# HOM3 – Aspartokinase, Saccharomyces cerevisiae

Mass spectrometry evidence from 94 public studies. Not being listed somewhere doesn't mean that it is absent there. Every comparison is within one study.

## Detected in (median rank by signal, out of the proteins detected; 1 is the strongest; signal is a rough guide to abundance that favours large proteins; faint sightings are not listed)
• cultured cells: rank 470 of 3000 (83 studies, middle half 370 to 660)
• colonies: rank 1100 of 2500 (1 study)
• meiotic cells: rank 1300 of 2600 (1 study)

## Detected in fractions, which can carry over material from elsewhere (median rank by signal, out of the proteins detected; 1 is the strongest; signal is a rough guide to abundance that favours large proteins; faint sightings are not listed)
• cultured cells, nucleus: rank 320 of 3300 (1 study)
• cultured cells, cytosol: rank 410 of 2600 (1 study)
• cultured cells, soluble fraction: rank 470 of 2200 (4 studies, 340 to 730)
• cultured cells, chromatin: rank 720 of 4300 (2 studies, 630 to 810)
• cultured cells, insoluble fraction: rank 620 of 2800 (1 study)
• cultured cells, mitochondria: rank 780 of 4100 (1 study)

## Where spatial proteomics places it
• cytosol: yeast cells

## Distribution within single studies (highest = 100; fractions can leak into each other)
• fractions of cultured cells: whole 100, carbonate-washed membranes 38, ER membranes, Rtn1 immunoisolation 31, crude membranes 27
• fractions of cultured cells: cytosol 100, 12,000 g pellet 25, 3,000 g pellet 25, 6,000 g pellet 24, down to 78,000 g pellet 13

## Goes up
• Saccharomyces cerevisiae cells | 37 °C for 60 min vs 25 °C, Hsf1-depleted Msn2/4-deleted cells | 1.5-fold (n=3)
• Saccharomyces cerevisiae cells | Hsf1 depletion with Msn2/Msn4 deletion vs wild type, at 37 °C for 60 min | 2.4-fold (n=3)
• Saccharomyces cerevisiae anchor-away strain cells | Hsf1 depletion with Msn2/Msn4 deletion vs control strain, at 37 °C for 30 min | 1.8-fold (n=3)
• Saccharomyces cerevisiae W303-derived yeast cells | pho81 deletion vs wild type, both under phosphate starvation | 2.3-fold (n=3)
• Saccharomyces cerevisiae W303-derived yeast cells | atg13 pho81 double deletion vs wild type, both under phosphate starvation | 2-fold (n=3)
• clarified lysate of Saccharomyces cerevisiae BY4742 cells from log-phase culture | desiccated and rehydrated soluble fraction vs total lysate | 2.1-fold (n=3)

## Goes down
• Saccharomyces cerevisiae chemostat cultures at dilution rate 0.2 per hour | nitrogen limitation (C/N 30) vs carbon limitation | 1.5-fold (n=2)
• Saccharomyces cerevisiae chemostat cultures at dilution rate 0.2 per hour | nitrogen limitation (C/N 50) vs carbon limitation | 1.7-fold (n=2)
• Saccharomyces cerevisiae cells | strain YSy764 vs wild-type BY4741, both in SCG medium | 1.8-fold (n=3)

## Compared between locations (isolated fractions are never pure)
• Saccharomyces cerevisiae cells expressing Elo3 bait grown in SCD complete medium | Elo3-isolated ER membranes vs whole cell lysate | 1.9-fold lower (n=3)
• Saccharomyces cerevisiae cells expressing Rtn1 bait grown in SCD complete medium | Rtn1-isolated ER membranes vs whole cell lysate | 1.7-fold lower (n=3)

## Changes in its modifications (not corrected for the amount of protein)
• S332 phosphorylation (P10869): Saccharomyces cerevisiae cells grown in SD medium | 8 days of starvation vs exponential growth, both untreated | quantified only in day 8 untreated (n=3)
• S344 phosphorylation (P10869): Saccharomyces cerevisiae cells grown in synthetic dextrose complete medium | rapamycin for 1 h vs untreated, in npr1 deletion cells | 7.3-fold higher (n=3)
• S344 phosphorylation (P10869): Saccharomyces cerevisiae cells grown in SD medium | 8 days of starvation vs exponential growth, both untreated | 7.8-fold higher (n=3)
• S344 phosphorylation (P10869): Saccharomyces cerevisiae wild-type cells grown in synthetic dextrose complete medium | nitrogen starvation vs exponential growth, wild type | 4-fold higher (n=6)
• S344 phosphorylation (P10869): Saccharomyces cerevisiae BY4741 cells | starvation vs exponential growth | 13-fold higher (n=2)
• T333 phosphorylation (P10869): Saccharomyces cerevisiae cells grown in SD medium | 8 days of starvation vs exponential growth, both untreated | 12-fold higher (n=3)
• T333 phosphorylation (P10869): Saccharomyces cerevisiae BY4741 cells | starvation vs exponential growth | 2.5-fold higher (n=2)
• T507 phosphorylation (P10869): Saccharomyces cerevisiae cells grown in SD medium | 8 days of starvation vs exponential growth, both untreated | 4.4-fold higher (n=3)
• T507 phosphorylation (P10869): Saccharomyces cerevisiae BY4741 cells | starvation vs exponential growth | 7.8-fold higher (n=2)